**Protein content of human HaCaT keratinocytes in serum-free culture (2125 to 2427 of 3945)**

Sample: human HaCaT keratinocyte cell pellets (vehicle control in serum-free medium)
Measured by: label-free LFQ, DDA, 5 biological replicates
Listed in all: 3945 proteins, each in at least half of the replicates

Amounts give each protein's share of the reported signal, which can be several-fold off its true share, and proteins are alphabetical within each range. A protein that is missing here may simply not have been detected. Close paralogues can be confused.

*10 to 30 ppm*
symbol	description
ABCF3	ATP-binding cassette sub-family F member 3
ABHD11	sn-1-specific diacylglycerol lipase ABHD11
ABLIM1	Actin-binding LIM protein 1
ACOT13	Acyl-coenzyme A thioesterase 13
ADISSP	Adipose-secreted signaling protein
ADPRS	ADP-ribosylhydrolase ARH3
ADRM1	Proteasomal ubiquitin receptor ADRM1
AGFG1	Arf-GAP domain and FG repeat-containing protein 1
AGL	Glycogen debranching enzyme
AKR1B10	Aldo-keto reductase family 1 member B10
ANAPC7	Anaphase-promoting complex subunit 7
ANKFY1	Rabankyrin-5
ANO1	Anoctamin-1
AP3D1	AP-3 complex subunit delta-1
APOOL	MICOS complex subunit MIC27
ARF5	ADP-ribosylation factor 5
ARFGAP1	ADP-ribosylation factor GTPase-activating protein 1
ARGLU1	Arginine and glutamate-rich protein 1
ARL3	ADP-ribosylation factor-like protein 3
ASCC3	Activating signal cointegrator 1 complex subunit 3
ATG3	Ubiquitin-like-conjugating enzyme ATG3
ATXN10	Ataxin-10
BAG2	BAG family molecular chaperone regulator 2
BAZ1B	Tyrosine-protein kinase BAZ1B
BCKDHA	2-oxoisovalerate dehydrogenase subunit alpha, mitochondrial
BROX	BRO1 domain-containing protein BROX
BTAF1	TATA-binding protein-associated factor 172
CAMK2G/CAMK2B	Calcium/calmodulin-dependent protein kinase type II subunit gamma
CASP4	Caspase-4
CBR4	3-oxoacyl-[acyl-carrier-protein] reductase
CCDC158	Coiled-coil domain-containing protein 158
CCDC25	Coiled-coil domain-containing protein 25
CCS	Copper chaperone for superoxide dismutase
CD151	CD151 antigen
CDC73	Parafibromin
CDH3	Cadherin-3
CES2	Cocaine esterase
CFL2	Cofilin-2
CHD3	Chromodomain-helicase-DNA-binding protein 3
CHID1	Chitinase domain-containing protein 1
CIAO1	Probable cytosolic iron-sulfur protein assembly protein CIAO1
CIAO2B	Cytosolic iron-sulfur assembly component 2B
CISD2	CDGSH iron-sulfur domain-containing protein 2
CLIP2	CAP-Gly domain-containing linker protein 2
CMAS	N-acylneuraminate cytidylyltransferase
CMC2	COX assembly mitochondrial protein 2 homolog
CNOT1	CCR4-NOT transcription complex subunit 1
COPG2	Coatomer subunit gamma-2
CPSF3	Cleavage and polyadenylation specificity factor subunit 3
CSK	Tyrosine-protein kinase CSK
CUL2	Cullin-2
CUL5	Cullin-5
CXADR	Coxsackievirus and adenovirus receptor
DBR1	Lariat debranching enzyme
DCTPP1	dCTP pyrophosphatase 1
DDI2	Protein DDI1 homolog 2
DDX47	Probable ATP-dependent RNA helicase DDX47
DHODH	Dihydroorotate dehydrogenase (quinone), mitochondrial
DHX36	ATP-dependent DNA/RNA helicase DHX36
DNAAF5	Dynein axonemal assembly factor 5
DNPH1	5-hydroxymethyl-dUMP N-hydrolase
DOCK5	Dedicator of cytokinesis protein 5
DR1	Protein Dr1
DSG4	Desmoglein-4
DYNLT1	Dynein light chain Tctex-type 1
EED	Polycomb protein EED
EFL1	Elongation factor-like GTPase 1
EHBP1L1	EH domain-binding protein 1-like protein 1
EIF2B3	Translation initiation factor eIF2B subunit gamma
ELP1	Elongator complex protein 1
EMC1	ER membrane protein complex subunit 1
ENDOD1	Endonuclease domain-containing 1 protein
EPS15	Epidermal growth factor receptor substrate 15
EPS8L1	Epidermal growth factor receptor kinase substrate 8-like protein 1
EXOC4	Exocyst complex component 4
EXOSC2	Exosome complex component RRP4
EXOSC3	Exosome complex component RRP40
EXOSC7	Exosome complex component RRP42
EXOSC8	Exosome complex component RRP43
FAH	Fumarylacetoacetase
FAM162A	Protein FAM162A
FAM98A	Protein FAM98A
FBLIM1	Filamin-binding LIM protein 1
FBLL1	RNA 2'-O-methyltransferase FBLL1
FKBP9	Peptidyl-prolyl cis-trans isomerase FKBP9
FLOT2	Flotillin-2
FMNL3	Formin-like protein 3
FYTTD1	UAP56-interacting factor
GADD45GIP1	Large ribosomal subunit protein mL64
GALK2	N-acetylgalactosamine kinase
GFPT1	Glutamine--fructose-6-phosphate aminotransferase [isomerizing] 1
GGH	Gamma-glutamyl hydrolase
GJA1	Gap junction alpha-1 protein
GLA	Alpha-galactosidase A
GLS	Glutaminase kidney isoform, mitochondrial
GNB1L	Guanine nucleotide-binding protein subunit beta-like protein 1
GNL1	Guanine nucleotide-binding protein-like 1
GOLGA3	Golgin subfamily A member 3
GON7	EKC/KEOPS complex subunit GON7
GPKOW	G-patch domain and KOW motifs-containing protein
GRB7	Growth factor receptor-bound protein 7
GTF3C5	General transcription factor 3C polypeptide 5
GTPBP1	GTP-binding protein 1
HAT1	Histone acetyltransferase type B catalytic subunit
HCAR2	Hydroxycarboxylic acid receptor 2
HCCS	Holocytochrome c-type synthase
HDAC2	Histone deacetylase 2
HDHD3	Haloacid dehalogenase-like hydrolase domain-containing protein 3
HEBP1	Heme-binding protein 1
HEBP2	Heme-binding protein 2
HEXIM1	Protein HEXIM1
HLA-C	HLA class I histocompatibility antigen, C alpha chain
HSPA14	Heat shock 70 kDa protein 14
HSPBP1	Hsp70-binding protein 1
HYPK	Huntingtin-interacting protein K
IFI35	Interferon-induced 35 kDa protein
IGFBP3	Insulin-like growth factor-binding protein 3
ILKAP	Integrin-linked kinase-associated serine/threonine phosphatase 2C
INPP1	Inositol polyphosphate 1-phosphatase
ISCU	Iron-sulfur cluster assembly enzyme ISCU
ITGB6	Integrin beta-6
JUNB	Transcription factor JunB
KIF2A	Kinesin-like protein KIF2A
KRT3	Keratin, type II cytoskeletal 3
KYAT3	Kynurenine--oxoglutarate transaminase 3
LAMB2	Laminin subunit beta-2
LBR	Delta(14)-sterol reductase LBR
LEMD2	LEM domain-containing protein 2
LHPP	Phospholysine phosphohistidine inorganic pyrophosphate phosphatase
LIG3	DNA ligase 3
LLGL1	Lethal(2) giant larvae protein homolog 1
LLPH	Protein LLP homolog
LNPEP	Leucyl-cystinyl aminopeptidase
LRATD2	Protein LRATD2
LRSAM1	E3 ubiquitin-protein ligase LRSAM1
LSM14B	Protein LSM14 homolog B
LSM6	U6 snRNA-associated Sm-like protein LSm6
LYRM7	Complex III assembly factor LYRM7
MAK16	Protein MAK16 homolog
MAPK13	Mitogen-activated protein kinase 13
MBD2	Methyl-CpG-binding domain protein 2
MBOAT7	Membrane-bound acylglycerophosphatidylinositol O-acyltransferase MBOAT7
MBP	Myelin basic protein
ME1	NADP-dependent malic enzyme
MECR	Enoyl-[acyl-carrier-protein] reductase, mitochondrial
MED15	Mediator of RNA polymerase II transcription subunit 15
MIA3	Transport and Golgi organization protein 1 homolog
MLEC	Malectin
MOB1A/MOB1B	MOB kinase activator 1A
MOGS	Mannosyl-oligosaccharide glucosidase
MPST	3-mercaptopyruvate sulfurtransferase
MRPL18	Large ribosomal subunit protein uL18m
MRPL19	Large ribosomal subunit protein bL19m
MRPL20	Large ribosomal subunit protein bL20m
MRPL23	Large ribosomal subunit protein uL23m
MRPL27	Large ribosomal subunit protein bL27m
MRPL38	Large ribosomal subunit protein mL38
MRPL44	Large ribosomal subunit protein mL44
MRPL53	Large ribosomal subunit protein mL53
MRPL55	Large ribosomal subunit protein mL55
MRPL9	Large ribosomal subunit protein bL9m
MRPS14	Small ribosomal subunit protein uS14m
MRPS17	Small ribosomal subunit protein uS17m
MRPS18A	Large ribosomal subunit protein mL66
MRPS18B	Small ribosomal subunit protein mS40
MRPS23	Small ribosomal subunit protein mS23
MRPS25	Small ribosomal subunit protein mS25
MRPS30	Large ribosomal subunit protein mL65
MRPS6	Small ribosomal subunit protein bS6m
MTX1	Metaxin-1
MYO1D	Unconventional myosin-Id
NCAPH	Condensin complex subunit 2
NCBP1	Nuclear cap-binding protein subunit 1
NCBP2	Nuclear cap-binding protein subunit 2
NDUFAF2	NADH dehydrogenase [ubiquinone] 1 alpha subcomplex assembly factor 2
NDUFAF4	NADH dehydrogenase [ubiquinone] 1 alpha subcomplex assembly factor 4
NDUFB1	NADH dehydrogenase [ubiquinone] 1 beta subcomplex subunit 1
NDUFB8	NADH dehydrogenase [ubiquinone] 1 beta subcomplex subunit 8, mitochondrial
NDUFC2	NADH dehydrogenase [ubiquinone] 1 subunit C2
NELFA	Negative elongation factor A
NELFE	Negative elongation factor E
NENF	Neudesin
NFS1	Cysteine desulfurase
NIP7	60S ribosome subunit biogenesis protein NIP7 homolog
NMI	N-myc-interactor
NMRK1	Nicotinamide riboside kinase 1
NOC3L	Nucleolar complex protein 3 homolog
NOL9	Polynucleotide 5'-hydroxyl-kinase NOL9
NPEPL1	Probable aminopeptidase NPEPL1
NPLOC4	Nuclear protein localization protein 4 homolog
NPTN	Neuroplastin
NT5C2	Cytosolic purine 5'-nucleotidase
NUDCD2	NudC domain-containing protein 2
NUFIP2	FMR1-interacting protein NUFIP2
NUMB	Protein numb homolog
NUP160	Nuclear pore complex protein Nup160
OGA	Protein O-GlcNAcase
OSBPL3	Oxysterol-binding protein-related protein 3
OVCA2	Esterase OVCA2
OXCT1	Succinyl-CoA:3-ketoacid coenzyme A transferase 1, mitochondrial
P4HA2	Prolyl 4-hydroxylase subunit alpha-2
PAK1IP1	p21-activated protein kinase-interacting protein 1
PARP9	Protein mono-ADP-ribosyltransferase PARP9
PCF11	Pre-mRNA cleavage complex 2 protein Pcf11
PEA15	Astrocytic phosphoprotein PEA-15
PFDN4	Prefoldin subunit 4
PGRMC2	Membrane-associated progesterone receptor component 2
PIN4	Peptidyl-prolyl cis-trans isomerase NIMA-interacting 4
PITHD1	PITH domain-containing protein 1
PLD1	Phospholipase D1
PLS1	Plastin-1
PMVK	Phosphomevalonate kinase
POLD1	DNA polymerase delta catalytic subunit
POLR1C	DNA-directed RNA polymerases I and III subunit RPAC1
POLR1E	DNA-directed RNA polymerase I subunit RPA49
PPCS	Phosphopantothenate--cysteine ligase
PPFIA1	Liprin-alpha-1
PPM1A	Protein phosphatase 1A
PPP1R2/PPP1R2B	Protein phosphatase inhibitor 2
PPP4R2	Serine/threonine-protein phosphatase 4 regulatory subunit 2
PPP6R3	Serine/threonine-protein phosphatase 6 regulatory subunit 3
PRKAR1A	cAMP-dependent protein kinase type I-alpha regulatory subunit
PRKCI	Protein kinase C iota type
PRPF39	Pre-mRNA-processing factor 39
PRPS1	Ribose-phosphate pyrophosphokinase 1
PTGES	Prostaglandin E synthase
PTK2	Focal adhesion kinase 1
PTPN13	Tyrosine-protein phosphatase non-receptor type 13
PTRH2	Peptidyl-tRNA hydrolase 2, mitochondrial
RABL6	Rab-like protein 6
RAD23A	UV excision repair protein RAD23 homolog A
RAI1	Retinoic acid-induced protein 1
RAVER1	Ribonucleoprotein PTB-binding 1
RBBP9	Serine hydrolase RBBP9
RBM22	Pre-mRNA-splicing factor RBM22
RBX1	E3 ubiquitin-protein ligase RBX1
REL	Proto-oncogene c-Rel
REPS1	RalBP1-associated Eps domain-containing protein 1
RFC5	Replication factor C subunit 5
RHOC	Rho-related GTP-binding protein RhoC
RING1/RNF2	E3 ubiquitin-protein ligase RING1
RMDN3	Regulator of microtubule dynamics protein 3
RNF20	E3 ubiquitin-protein ligase BRE1A
ROCK1	Rho-associated protein kinase 1
ROCK2	Rho-associated protein kinase 2
RP2	Protein XRP2
RPRD2	Regulation of nuclear pre-mRNA domain-containing protein 2
RTN4IP1	NAD(P)H oxidoreductase RTN4IP1, mitochondrial
RUFY1	RUN and FYVE domain-containing protein 1
SCYL2	SCY1-like protein 2
SDCBP2	Syntenin-2
SDF2L1	Stromal cell-derived factor 2-like protein 1
SDF4	45 kDa calcium-binding protein
SEC11A	Signal peptidase complex catalytic subunit SEC11A
SEC23A	Protein transport protein Sec23A
SERPINB3	Serpin B3
SF3B6	Splicing factor 3B subunit 6
SIRT5	NAD-dependent protein deacylase sirtuin-5, mitochondrial
SLC12A6	Solute carrier family 12 member 6
SLC44A2	Choline transporter-like protein 2
SMARCB1	SWI/SNF-related matrix-associated actin-dependent regulator of chromatin subfamily B member 1
SNAP29	Synaptosomal-associated protein 29
SNTB2	Beta-2-syntrophin
SPIN1	Spindlin-1
SPINT1	Kunitz-type protease inhibitor 1
STAP2	Signal-transducing adaptor protein 2
STAT6	Signal transducer and activator of transcription 6
SYMPK	Symplekin
TACO1	Translational activator of cytochrome c oxidase 1
TAP2	Antigen peptide transporter 2
TBL3	Transducin beta-like protein 3
TFAP2D	Transcription factor AP-2-delta
TFRC	Transferrin receptor protein 1
TIGAR	Fructose-2,6-bisphosphatase TIGAR
TIMM10	Mitochondrial import inner membrane translocase subunit Tim10
TIMM50	Mitochondrial import inner membrane translocase subunit TIM50
TMTC3	Protein O-mannosyl-transferase TMTC3
TMX2	Thioredoxin-related transmembrane protein 2
TOE1	Target of EGR1 protein 1
TOMM20	Mitochondrial import receptor subunit TOM20 homolog
TOP2A	DNA topoisomerase 2-alpha
TP53RK	EKC/KEOPS complex subunit TP53RK
TPMT	Thiopurine S-methyltransferase
TRA2A	Transformer-2 protein homolog alpha
TRIM21	E3 ubiquitin-protein ligase TRIM21
TRIP10	Cdc42-interacting protein 4
TSSC4	U5 small nuclear ribonucleoprotein TSSC4
TUBB4A	Tubulin beta-4A chain
TXN2	Thioredoxin, mitochondrial
UBE2G2	Ubiquitin-conjugating enzyme E2 G2
UBE2L6	Ubiquitin/ISG15-conjugating enzyme E2 L6
UBL5	Ubiquitin-like protein 5
UCHL5	Ubiquitin carboxyl-terminal hydrolase isozyme L5
VRK1	Serine/threonine-protein kinase VRK1
WDR74	WD repeat-containing protein 74
WIPF2	WAS/WASL-interacting protein family member 2
WNK1	Serine/threonine-protein kinase WNK1
XRCC1	DNA repair protein XRCC1
YARS2	Tyrosine--tRNA ligase, mitochondrial
YKT6	Synaptobrevin homolog YKT6
ZPR1	Zinc finger protein ZPR1
ZRANB2	Zinc finger Ran-binding domain-containing protein 2
ZW10	Centromere/kinetochore protein zw10 homolog